VIT_09s0002g05940 GTP-binding nuclear protein, Vitis vinifera [F6HX89]

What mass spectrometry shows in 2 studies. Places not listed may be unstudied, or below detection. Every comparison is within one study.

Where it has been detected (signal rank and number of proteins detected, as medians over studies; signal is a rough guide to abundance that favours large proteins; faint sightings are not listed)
  berry skin  no. 25 of 1000 (1 study)
  berry skin (Vitis vinifera with Vitis berlandieri with Vitis riparia)  no. 47 of 1000 (1 study)
  berry skin (Vitis vinifera with Vitis labrusca)  no. 45 of 820 (1 study)
  leaf petiole (Vitis vinifera with Grapevine red blotch virus)  no. 120 of 4000 (1 study)
  leaf petiole  no. 170 of 3900 (1 study)
  young leaf (Vitis vinifera with Grapevine red blotch virus)  no. 250 of 2400 (1 study)
  young leaf  no. 280 of 2400 (1 study)
  leaf (Vitis vinifera with Grapevine red blotch virus)  no. 590 of 3000 (1 study)
  leaf  no. 640 of 2900 (1 study)